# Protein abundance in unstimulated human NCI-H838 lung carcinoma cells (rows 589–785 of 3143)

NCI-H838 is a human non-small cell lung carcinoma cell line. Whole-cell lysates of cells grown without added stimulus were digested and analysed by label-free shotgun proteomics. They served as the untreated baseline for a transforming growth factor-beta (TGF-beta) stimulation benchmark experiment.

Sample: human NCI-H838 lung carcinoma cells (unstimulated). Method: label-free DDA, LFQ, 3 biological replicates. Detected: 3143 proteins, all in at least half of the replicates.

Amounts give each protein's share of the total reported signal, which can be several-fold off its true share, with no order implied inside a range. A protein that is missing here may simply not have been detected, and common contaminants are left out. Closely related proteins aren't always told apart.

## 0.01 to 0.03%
{"gene": "ABCE1", "accession": "P61221", "name": "ATP-binding cassette sub-family E member 1"}
{"gene": "ABCF1", "accession": "Q8NE71", "name": "ATP-binding cassette sub-family F member 1"}
{"gene": "ACAD9", "accession": "Q9H845", "name": "Complex I assembly factor ACAD9, mitochondrial"}
{"gene": "ACIN1", "accession": "Q9UKV3", "name": "Apoptotic chromatin condensation inducer in the nucleus"}
{"gene": "ACO1", "accession": "P21399", "name": "Cytoplasmic aconitate hydratase"}
{"gene": "ACTR1A", "accession": "P61163", "name": "Alpha-centractin"}
{"gene": "ADAR", "accession": "P55265", "name": "Double-stranded RNA-specific adenosine deaminase"}
{"gene": "AHCYL1", "accession": "O43865", "name": "S-adenosylhomocysteine hydrolase-like protein 1"}
{"gene": "AIMP1", "accession": "Q12904", "name": "Aminoacyl tRNA synthase complex-interacting multifunctional protein 1"}
{"gene": "AKR1C1", "accession": "Q04828", "name": "Aldo-keto reductase family 1 member C1"}
{"gene": "ALDH3A2", "accession": "P51648", "name": "Aldehyde dehydrogenase family 3 member A2"}
{"gene": "ALDH7A1", "accession": "P49419", "name": "Alpha-aminoadipic semialdehyde dehydrogenase"}
{"gene": "ANP32B", "accession": "Q92688", "name": "Acidic leucine-rich nuclear phosphoprotein 32 family member B"}
{"gene": "AP2A1", "accession": "O95782", "name": "AP-2 complex subunit alpha-1"}
{"gene": "AP2M1", "accession": "Q96CW1", "name": "AP-2 complex subunit mu"}
{"gene": "APMAP", "accession": "Q9HDC9", "name": "Adipocyte plasma membrane-associated protein"}
{"gene": "APRT", "accession": "P07741", "name": "Adenine phosphoribosyltransferase"}
{"gene": "ARPC4", "accession": "P59998", "name": "Actin-related protein 2/3 complex subunit 4"}
{"gene": "ASS1", "accession": "P00966", "name": "Argininosuccinate synthase"}
{"gene": "ATAD3A", "accession": "Q9NVI7", "name": "ATPase family AAA domain-containing protein 3A"}
{"gene": "ATL3", "accession": "Q6DD88", "name": "Atlastin-3"}
{"gene": "ATP1B3", "accession": "P54709", "name": "Sodium/potassium-transporting ATPase subunit beta-3"}
{"gene": "ATP5PO", "accession": "P48047", "name": "ATP synthase peripheral stalk subunit OSCP, mitochondrial"}
{"gene": "BCLAF1", "accession": "Q9NYF8", "name": "Bcl-2-associated transcription factor 1"}
{"gene": "BTF3", "accession": "P20290", "name": "Transcription factor BTF3"}
{"gene": "CAPN2", "accession": "P17655", "name": "Calpain-2 catalytic subunit"}
{"gene": "CAST", "accession": "P20810", "name": "Calpastatin"}
{"gene": "CAT", "accession": "P04040", "name": "Catalase"}
{"gene": "CBX3", "accession": "Q13185", "name": "Chromobox protein homolog 3"}
{"gene": "CMPK1", "accession": "P30085", "name": "UMP-CMP kinase"}
{"gene": "CNP", "accession": "P09543", "name": "2',3'-cyclic-nucleotide 3'-phosphodiesterase"}
{"gene": "COLGALT1", "accession": "Q8NBJ5", "name": "Procollagen galactosyltransferase 1"}
{"gene": "COX4I1", "accession": "P13073", "name": "Cytochrome c oxidase subunit 4 isoform 1, mitochondrial"}
{"gene": "CPNE1", "accession": "Q99829", "name": "Copine-1"}
{"gene": "CPNE3", "accession": "O75131", "name": "Copine-3"}
{"gene": "CRYZ", "accession": "Q08257", "name": "Quinone oxidoreductase"}
{"gene": "CSNK2A1/CSNK2A3", "accession": "P68400", "name": "Casein kinase II subunit alpha"}
{"gene": "CYFIP1", "accession": "Q7L576", "name": "Cytoplasmic FMR1-interacting protein 1"}
{"gene": "DDX46", "accession": "Q7L014", "name": "Probable ATP-dependent RNA helicase DDX46"}
{"gene": "DECR1", "accession": "Q16698", "name": "2,4-dienoyl-CoA reductase [(3E)-enoyl-CoA-producing], mitochondrial"}
{"gene": "DLAT", "accession": "P10515", "name": "Dihydrolipoyllysine-residue acetyltransferase component of pyruvate dehydrogenase complex, mitochondrial"}
{"gene": "DNAJA1", "accession": "P31689", "name": "DnaJ homolog subfamily A member 1"}
{"gene": "DSG2", "accession": "Q14126", "name": "Desmoglein-2"}
{"gene": "DSTN", "accession": "P60981", "name": "Destrin"}
{"gene": "DYNC1LI1", "accession": "Q9Y6G9", "name": "Cytoplasmic dynein 1 light intermediate chain 1"}
{"gene": "EIF2S2", "accession": "P20042", "name": "Eukaryotic translation initiation factor 2 subunit 2"}
{"gene": "EIF3E", "accession": "P60228", "name": "Eukaryotic translation initiation factor 3 subunit E"}
{"gene": "EIF3F", "accession": "O00303", "name": "Eukaryotic translation initiation factor 3 subunit F"}
{"gene": "EIF3G", "accession": "O75821", "name": "Eukaryotic translation initiation factor 3 subunit G"}
{"gene": "EIF3H", "accession": "O15372", "name": "Eukaryotic translation initiation factor 3 subunit H"}
{"gene": "EIF4G2", "accession": "P78344", "name": "Eukaryotic translation initiation factor 4 gamma 2"}
{"gene": "ELAVL1", "accession": "Q15717", "name": "ELAV-like protein 1"}
{"gene": "EPHX1", "accession": "P07099", "name": "Epoxide hydrolase 1"}
{"gene": "ETF1", "accession": "P62495", "name": "Eukaryotic peptide chain release factor subunit 1"}
{"gene": "ETFB", "accession": "P38117", "name": "Electron transfer flavoprotein subunit beta"}
{"gene": "FARSA", "accession": "Q9Y285", "name": "Phenylalanine--tRNA ligase alpha subunit"}
{"gene": "FARSB", "accession": "Q9NSD9", "name": "Phenylalanine--tRNA ligase beta subunit"}
{"gene": "G3BP1", "accession": "Q13283", "name": "Ras GTPase-activating protein-binding protein 1"}
{"gene": "G3BP2", "accession": "Q9UN86", "name": "Ras GTPase-activating protein-binding protein 2"}
{"gene": "GALNT2", "accession": "Q10471", "name": "Polypeptide N-acetylgalactosaminyltransferase 2"}
{"gene": "GBP2", "accession": "P32456", "name": "Guanylate-binding protein 2"}
{"gene": "GDI1", "accession": "P31150", "name": "Rab GDP dissociation inhibitor alpha"}
{"gene": "GFM1", "accession": "Q96RP9", "name": "Elongation factor G, mitochondrial"}
{"gene": "GNAI2", "accession": "P04899", "name": "Guanine nucleotide-binding protein G(i) subunit alpha-2"}
{"gene": "GNB2", "accession": "P62879", "name": "Guanine nucleotide-binding protein G(I)/G(S)/G(T) subunit beta-2"}
{"gene": "GOT1", "accession": "P17174", "name": "Aspartate aminotransferase, cytoplasmic"}
{"gene": "GSR", "accession": "P00390", "name": "Glutathione reductase, mitochondrial"}
{"gene": "GSS", "accession": "P48637", "name": "Glutathione synthetase"}
{"gene": "GTF2I", "accession": "P78347", "name": "General transcription factor II-I"}
{"gene": "HARS1", "accession": "P12081", "name": "Histidine--tRNA ligase, cytoplasmic"}
{"gene": "HINT1", "accession": "P49773", "name": "Adenosine 5'-monophosphoramidase HINT1"}
{"gene": "HLA-A", "accession": "P04439", "name": "HLA class I histocompatibility antigen, A alpha chain"}
{"gene": "HNRNPA0", "accession": "Q13151", "name": "Heterogeneous nuclear ribonucleoprotein A0"}
{"gene": "HPRT1", "accession": "P00492", "name": "Hypoxanthine-guanine phosphoribosyltransferase"}
{"gene": "IARS2", "accession": "Q9NSE4", "name": "Isoleucine--tRNA ligase, mitochondrial"}
{"gene": "IDE", "accession": "P14735", "name": "Insulin-degrading enzyme"}
{"gene": "IPO4", "accession": "Q8TEX9", "name": "Importin-4"}
{"gene": "IPO5", "accession": "O00410", "name": "Importin-5"}
{"gene": "ISYNA1", "accession": "Q9NPH2", "name": "Inositol-3-phosphate synthase 1"}
{"gene": "KRT19", "accession": "P08727", "name": "Keratin, type I cytoskeletal 19"}
{"gene": "LAP3", "accession": "P28838", "name": "Cytosol aminopeptidase"}
{"gene": "LMAN1", "accession": "P49257", "name": "Protein ERGIC-53"}
{"gene": "LMNB2", "accession": "Q03252", "name": "Lamin-B2"}
{"gene": "LONP1", "accession": "P36776", "name": "Lon protease homolog, mitochondrial"}
{"gene": "LRRC47", "accession": "Q8N1G4", "name": "Leucine-rich repeat-containing protein 47"}
{"gene": "MACROH2A1", "accession": "O75367", "name": "Core histone macro-H2A.1"}
{"gene": "MAT2A", "accession": "P31153", "name": "S-adenosylmethionine synthase isoform type-2"}
{"gene": "MT-CO2", "accession": "P00403", "name": "Cytochrome c oxidase subunit 2"}
{"gene": "MYBBP1A", "accession": "Q9BQG0", "name": "Myb-binding protein 1A"}
{"gene": "MYL12A/MYL12B", "accession": "P19105", "name": "Myosin regulatory light chain 12A"}
{"gene": "MYO1B", "accession": "O43795", "name": "Unconventional myosin-Ib"}
{"gene": "NAA15", "accession": "Q9BXJ9", "name": "N-alpha-acetyltransferase 15, NatA auxiliary subunit"}
{"gene": "NANS", "accession": "Q9NR45", "name": "N-acetylneuraminate-9-phosphate synthase"}
{"gene": "NFKB2", "accession": "Q00653", "name": "Nuclear factor NF-kappa-B p100 subunit"}
{"gene": "NLRP2", "accession": "Q9NX02", "name": "NACHT, LRR and PYD domains-containing protein 2"}
{"gene": "NOP56", "accession": "O00567", "name": "Nucleolar protein 56"}
{"gene": "NOP58", "accession": "Q9Y2X3", "name": "Nucleolar protein 58"}
{"gene": "NRAS/HRAS", "accession": "P01111", "name": "GTPase NRas"}
{"gene": "NSF", "accession": "P46459", "name": "Vesicle-fusing ATPase"}
{"gene": "NSFL1C", "accession": "Q9UNZ2", "name": "NSFL1 cofactor p47"}
{"gene": "NSUN2", "accession": "Q08J23", "name": "RNA cytosine C(5)-methyltransferase NSUN2"}
{"gene": "NUDT5", "accession": "Q9UKK9", "name": "ADP-sugar pyrophosphatase"}
{"gene": "NUP155", "accession": "O75694", "name": "Nuclear pore complex protein Nup155"}
{"gene": "NUP93", "accession": "Q8N1F7", "name": "Nuclear pore complex protein Nup93"}
{"gene": "OGDH", "accession": "Q02218", "name": "2-oxoglutarate dehydrogenase complex component E1"}
{"gene": "OLA1", "accession": "Q9NTK5", "name": "Obg-like ATPase 1"}
{"gene": "OXSR1", "accession": "O95747", "name": "Serine/threonine-protein kinase OSR1"}
{"gene": "PABPC4", "accession": "Q13310", "name": "Polyadenylate-binding protein 4"}
{"gene": "PALLD", "accession": "Q8WX93", "name": "Palladin"}
{"gene": "PCMT1", "accession": "P22061", "name": "Protein-L-isoaspartate(D-aspartate) O-methyltransferase"}
{"gene": "PDCD6", "accession": "O75340", "name": "Programmed cell death protein 6"}
{"gene": "PDHA1", "accession": "P08559", "name": "Pyruvate dehydrogenase E1 component subunit alpha, somatic form, mitochondrial"}
{"gene": "PDHB", "accession": "P11177", "name": "Pyruvate dehydrogenase E1 component subunit beta, mitochondrial"}
{"gene": "PDLIM5", "accession": "Q96HC4", "name": "PDZ and LIM domain protein 5"}
{"gene": "PDLIM7", "accession": "Q9NR12", "name": "PDZ and LIM domain protein 7"}
{"gene": "PFAS", "accession": "O15067", "name": "Phosphoribosylformylglycinamidine synthase"}
{"gene": "PFKM", "accession": "P08237", "name": "ATP-dependent 6-phosphofructokinase, muscle type"}
{"gene": "PIR", "accession": "O00625", "name": "Pirin"}
{"gene": "PITRM1", "accession": "Q5JRX3", "name": "Presequence protease, mitochondrial"}
{"gene": "PNP", "accession": "P00491", "name": "Purine nucleoside phosphorylase"}
{"gene": "PPP1CA", "accession": "P62136", "name": "Serine/threonine-protein phosphatase PP1-alpha catalytic subunit"}
{"gene": "PRKAR2A", "accession": "P13861", "name": "cAMP-dependent protein kinase type II-alpha regulatory subunit"}
{"gene": "PSMA4", "accession": "P25789", "name": "Proteasome subunit alpha type-4"}
{"gene": "PSMB3", "accession": "P49720", "name": "Proteasome subunit beta type-3"}
{"gene": "PSMD12", "accession": "O00232", "name": "26S proteasome non-ATPase regulatory subunit 12"}
{"gene": "PSMD13", "accession": "Q9UNM6", "name": "26S proteasome non-ATPase regulatory subunit 13"}
{"gene": "PSMD14", "accession": "O00487", "name": "26S proteasome non-ATPase regulatory subunit 14"}
{"gene": "PSMD4", "accession": "P55036", "name": "26S proteasome non-ATPase regulatory subunit 4"}
{"gene": "PSMD7", "accession": "P51665", "name": "26S proteasome non-ATPase regulatory subunit 7"}
{"gene": "PSPC1", "accession": "Q8WXF1", "name": "Paraspeckle component 1"}
{"gene": "PTPN1", "accession": "P18031", "name": "Tyrosine-protein phosphatase non-receptor type 1"}
{"gene": "PUF60", "accession": "Q9UHX1", "name": "Poly(U)-binding-splicing factor PUF60"}
{"gene": "RAB10", "accession": "P61026", "name": "Ras-related protein Rab-10"}
{"gene": "RAB13", "accession": "P51153", "name": "Ras-related protein Rab-13"}
{"gene": "RAB2A", "accession": "P61019", "name": "Ras-related protein Rab-2A"}
{"gene": "RAD23B", "accession": "P54727", "name": "UV excision repair protein RAD23 homolog B"}
{"gene": "RANGAP1", "accession": "P46060", "name": "Ran GTPase-activating protein 1"}
{"gene": "RBM14", "accession": "Q96PK6", "name": "RNA-binding protein 14"}
{"gene": "RCC1", "accession": "P18754", "name": "Regulator of chromosome condensation"}
{"gene": "RNH1", "accession": "P13489", "name": "Ribonuclease inhibitor"}
{"gene": "RPL22", "accession": "P35268", "name": "Large ribosomal subunit protein eL22"}
{"gene": "RPL35", "accession": "P42766", "name": "Large ribosomal subunit protein uL29"}
{"gene": "RPL35A", "accession": "P18077", "name": "Large ribosomal subunit protein eL33"}
{"gene": "RPLP2", "accession": "P05387", "name": "Large ribosomal subunit protein P2"}
{"gene": "RPS10", "accession": "P46783", "name": "Small ribosomal subunit protein eS10"}
{"gene": "RPS12", "accession": "P25398", "name": "Small ribosomal subunit protein eS12"}
{"gene": "RPS19", "accession": "P39019", "name": "Small ribosomal subunit protein eS19"}
{"gene": "RPS21", "accession": "P63220", "name": "Small ribosomal subunit protein eS21"}
{"gene": "RSL1D1", "accession": "O76021", "name": "Ribosomal L1 domain-containing protein 1"}
{"gene": "RTN4", "accession": "Q9NQC3", "name": "Reticulon-4"}
{"gene": "S100A10", "accession": "P60903", "name": "Protein S100-A10"}
{"gene": "SAE1", "accession": "Q9UBE0", "name": "SUMO-activating enzyme subunit 1"}
{"gene": "SAFB", "accession": "Q15424", "name": "Scaffold attachment factor B1"}
{"gene": "SEC23B", "accession": "Q15437", "name": "Protein transport protein Sec23B"}
{"gene": "SEC24C", "accession": "P53992", "name": "Protein transport protein Sec24C"}
{"gene": "SEPTIN7", "accession": "Q16181", "name": "Septin-7"}
{"gene": "SF3A1", "accession": "Q15459", "name": "Splicing factor 3A subunit 1"}
{"gene": "SFN", "accession": "P31947", "name": "14-3-3 protein sigma"}
{"gene": "SH3GLB1", "accession": "Q9Y371", "name": "Endophilin-B1"}
{"gene": "SKP1", "accession": "P63208", "name": "S-phase kinase-associated protein 1"}
{"gene": "SLC25A11", "accession": "Q02978", "name": "Mitochondrial 2-oxoglutarate/malate carrier protein"}
{"gene": "SMC3", "accession": "Q9UQE7", "name": "Structural maintenance of chromosomes protein 3"}
{"gene": "SMC4", "accession": "Q9NTJ3", "name": "Structural maintenance of chromosomes protein 4"}
{"gene": "SNRPD1", "accession": "P62314", "name": "Small nuclear ribonucleoprotein Sm D1"}
{"gene": "SNRPD3", "accession": "P62318", "name": "Small nuclear ribonucleoprotein Sm D3"}
{"gene": "SRM", "accession": "P19623", "name": "Spermidine synthase"}
{"gene": "SSBP1", "accession": "Q04837", "name": "Single-stranded DNA-binding protein, mitochondrial"}
{"gene": "SSR4", "accession": "P51571", "name": "Translocon-associated protein subunit delta"}
{"gene": "SSRP1", "accession": "Q08945", "name": "FACT complex subunit SSRP1"}
{"gene": "STAU1", "accession": "O95793", "name": "Double-stranded RNA-binding protein Staufen homolog 1"}
{"gene": "STMN1", "accession": "P16949", "name": "Stathmin"}
{"gene": "SULT1A4/SULT1A3", "accession": "P0DMN0", "name": "Sulfotransferase 1A4"}
{"gene": "SUMO2", "accession": "P61956", "name": "Small ubiquitin-related modifier 2"}
{"gene": "TGM2", "accession": "P21980", "name": "Protein-glutamine gamma-glutamyltransferase 2"}
{"gene": "THRAP3", "accession": "Q9Y2W1", "name": "Thyroid hormone receptor-associated protein 3"}
{"gene": "TJP1", "accession": "Q07157", "name": "Tight junction protein 1"}
{"gene": "TMEM43", "accession": "Q9BTV4", "name": "Transmembrane protein 43"}
{"gene": "TOMM70", "accession": "O94826", "name": "Mitochondrial import receptor subunit TOM70"}
{"gene": "TOP1", "accession": "P11387", "name": "DNA topoisomerase 1"}
{"gene": "TOP2B", "accession": "Q02880", "name": "DNA topoisomerase 2-beta"}
{"gene": "TOR1AIP1", "accession": "Q5JTV8", "name": "Torsin-1A-interacting protein 1"}
{"gene": "TPM3", "accession": "P06753", "name": "Tropomyosin alpha-3 chain"}
{"gene": "TRA2B", "accession": "P62995", "name": "Transformer-2 protein homolog beta"}
{"gene": "TRIM25", "accession": "Q14258", "name": "E3 ubiquitin/ISG15 ligase TRIM25"}
{"gene": "TRIP10", "accession": "Q15642", "name": "Cdc42-interacting protein 4"}
{"gene": "TUBB4A", "accession": "P04350", "name": "Tubulin beta-4A chain"}
{"gene": "TWF2", "accession": "Q6IBS0", "name": "Twinfilin-2"}
{"gene": "TXNDC17", "accession": "Q9BRA2", "name": "Thioredoxin domain-containing protein 17"}
{"gene": "TYMP", "accession": "P19971", "name": "Thymidine phosphorylase"}
{"gene": "U2AF2", "accession": "P26368", "name": "Splicing factor U2AF 65 kDa subunit"}
{"gene": "UBA6", "accession": "A0AVT1", "name": "Ubiquitin-like modifier-activating enzyme 6"}
{"gene": "UBE2L3", "accession": "P68036", "name": "Ubiquitin-conjugating enzyme E2 L3"}
{"gene": "UPF1", "accession": "Q92900", "name": "Regulator of nonsense transcripts 1"}
{"gene": "VAPB", "accession": "O95292", "name": "Vesicle-associated membrane protein-associated protein B/C"}
{"gene": "VASP", "accession": "P50552", "name": "Vasodilator-stimulated phosphoprotein"}
{"gene": "VPS26A", "accession": "O75436", "name": "Vacuolar protein sorting-associated protein 26A"}
{"gene": "YWHAQ", "accession": "P27348", "name": "14-3-3 protein theta"}